Title: Mus musculus Trub1 Pseudouridylate synthase TRUB1

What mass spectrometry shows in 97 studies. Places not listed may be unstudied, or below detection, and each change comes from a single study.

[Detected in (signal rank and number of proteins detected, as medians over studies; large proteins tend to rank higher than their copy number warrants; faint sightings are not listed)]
- hepatoma cells [#2200 of 8600 (1 study)]
- B cells [#2600 of 7500 (1 study)]
- brown adipose tissue [#2700 of 7900 (1 study)]
- subcutaneous adipose tissue [#2900 of 8700 (1 study)]
- visceral adipose tissue [#3100 of 8700 (1 study)]
- fetal liver HSPCs [#2100 of 3800 (1 study)]
- B16-F10 cells [#3300 of 7400 (1 study)]
- N9 microglia [#3200 of 6300 (1 study)]
- BV-2 cells [#3200 of 6200 (3 studies, 2800 to 5100)]
- iKras PDAC cells [#3000 of 5100 (1 study)]
- Ba/F3 cells [#3000 of 5300 (2 studies, 2700 to 3400)]
- embryonic stem cells [#3200 of 5700 (14 studies, middle half 2800 to 3800)]
- neural retina [#3400 of 6200 (2 studies, 3200 to 3500)]
- ML-1 cells [#3600 of 7000 (1 study)]
- spinal cord neural stem cells [#3200 of 5400 (1 study)]
- forebrain excitatory neurons [#3000 of 4700 (1 study)]
- NSC-34 cells [#3500 of 6300 (1 study)]
- activated B cells [#3900 of 7800 (2 studies, 3800 to 4000)]
- cortex [#3700 of 6700 (1 study)]
- embryo [#3500 of 5700 (1 study)]
- kidney [#3800 of 6800 (3 studies, 3200 to 6200)]
- ovary [#4100 of 7900 (1 study)]
- NIH-3T3 cells [#3500 of 5500 (2 studies, 2800 to 4300)]
- LM3 cells [#3600 of 5800 (1 study)]
- CD4+ T cells [#4100 of 7200 (4 studies, 3300 to 5100)]
- spinal cord stem cell cultures [#4200 of 7700 (1 study)]
- gastruloids [#3400 of 5000 (1 study)]
- retina [#4000 of 6900 (2 studies, 3700 to 4400)]
- CD8+ T cells [#4100 of 7100 (5 studies, 3900 to 4600)]
- blood progenitor cells [#4400 of 8300 (1 study)]
- pancreatic cancer organoids [#3500 of 5100 (1 study)]
- hippocampus [#4100 of 6800 (1 study)]
- BMA3.1A7 cells [#3700 of 5500 (1 study)]
- cortical neurons [#4700 of 8600 (1 study)]
- IMG microglial cells [#4500 of 7700 (2 studies, 4000 to 5000)]
- CGR8 cells [#4000 of 6000 (1 study)]
- pluripotent stem cells [#4300 of 7000 (1 study)]
- microglia [#4300 of 7000 (1 study)]
- pancreas [#4600 of 7900 (1 study)]
- pancreatic islets [#4800 of 8500 (2 studies, 4800 to 4900)]
- RAW264.7 cells [#4100 of 6200 (1 study)]
- E0771 cells [#4100 of 6000 (1 study)]
- lymph node T cells [#4400 of 7000 (1 study)]
- head [#4000 of 5800 (1 study)]
- somites [#4600 of 7500 (1 study)]
- striatum [#5000 of 8800 (1 study)]
- spleen [#4700 of 7600 (2 studies, 3500 to 5900)]
- Th2 cells [#4600 of 7200 (1 study)]
- brain [#5000 of 8500 (4 studies, 4500 to 5800)]
- posterior presomitic mesoderm [#4900 of 7800 (1 study)]
- liver [#5200 of 8600 (7 studies, 4000 to 6100)]
- embryonic fibroblasts [#4700 of 7100 (4 studies, 2700 to 5900)]
- anterior presomitic mesoderm [#5000 of 7800 (1 study)]
- cerebral cortex [#5300 of 8600 (1 study)]
- Hepa 1-6 cells [#5100 of 7800 (1 study)]
- embryo head [#5100 of 7400 (1 study)]
- thymus [#5400 of 8000 (1 study)]
- colon [#6000 of 9400 (2 studies, 5200 to 6800)]

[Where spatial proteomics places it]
- cytoplasm [liver]

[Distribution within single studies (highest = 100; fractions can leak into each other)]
- fractions of neural stem cells: nucleus 100, cytosol 43, whole 27

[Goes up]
- LPS + IL-4 stimulation vs naive, in primary B cells from mouse lymph nodes, activated in culture: quantified only in LPS + IL-4 (n=3)
- activated vs naive, in primary B cells from mouse lymph nodes: 3.5x (n=3)
- LPS and IL-4 (24 h) vs naive, in CD19+ B cells sorted from lymph nodes of adult C57BL/6 mice: 1.8x (n=3)
- anti-CD40 + IL-4 (40 h) vs naive, in B cells purified from lymph nodes of adult C57BL/6 mice: 1.6x (n=3)
- anti-IgM (40 h) vs naive, in B cells purified from lymph nodes of adult C57BL/6 mice: 2x (n=3)
- anti-IgM + anti-CD40 (40 h) vs naive, in B cells purified from lymph nodes of adult C57BL/6 mice: 2.1x (n=3)
- anti-IgM + anti-CD40 + IL-4 (40 h) vs naive, in B cells purified from lymph nodes of adult C57BL/6 mice: 1.8x (n=3)
- anti-IgM + IL-4 (40 h) vs naive, in B cells purified from lymph nodes of adult C57BL/6 mice: 1.7x (n=3)
- FOXO inhibitor vs none, both under mTOR inhibitor for 5 days, in single pre-implantation mouse embryos: 2.2x (n=4)
- day 3 vs day 0 of reprogramming, wild-type, in mouse embryonic fibroblasts and early iPSC colonies during reprogramming with Yamanaka factors: 2x (n=3)
- Ndufs4 knockout vs non-targeting control, in allograft tumors of mouse melanoma cells grown in C57BL/6 mice: 1.3x (n=4)

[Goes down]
- Myc knockout vs control, in splenic follicular B cells from mice, sorted and activated in culture with anti-IgM and IL-4 for 24 h: 1.6x (n=3)
- TLR9 ligand added vs none, in Rock1 knockout B cells stimulated with anti-IgM and anti-CD40, in splenic CD23+ B cells from mice, purified and stimulated in vitro: 1.4x (n=4)
- CYLD-deficient vs wild-type, day 3 of reprogramming, in mouse embryonic fibroblasts and early iPSC colonies during reprogramming with Yamanaka factors: 1.9x (n=3)
- dTAG-V1 (24 h) vs DMSO, in ZFP143-FKBP knock-in E14 mouse embryonic stem cells: 2.8x (n=4)
- Elp3 knockout vs control, both with 50 nM rapamycin, in mouse EPP2 pancreatic cancer cells with doxycycline-induced Cas9: 2x (n=5)
- 50 nM rapamycin (40 h) vs DMSO in Elp3 knockout cells, in mouse EPP2 pancreatic cancer cells with doxycycline-induced Cas9: 2.7x (n=5)
- Pam3CSK4 priming then transfected Kdo2-lipid A vs untreated, in immortalized bone-marrow-derived macrophages from mice: quantified only in Untreated (n=3)
- 4 weeks vs 1 week of age, in kidney of C57BL/6J mice: 1.6x (n=10)
- hepatocyte Tsc1 knockout with RagA GTP vs wild type, in livers of adult female mice after 24 h fasting: 1.3x (n=4)
- beta-cell Vps41 knockout vs floxed control, in pancreatic islets of female mice: 2.6x (n=3)
- heat stress vs control, in mouse RAW264.7 macrophage cells: 1.9x (n=3)

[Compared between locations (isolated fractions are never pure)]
- nucleus vs whole cell input, in mouse neural stem cells: 3.7x higher (n=4)
- nucleus vs cytosol, in mouse neural stem cells: 2.3x higher (n=4)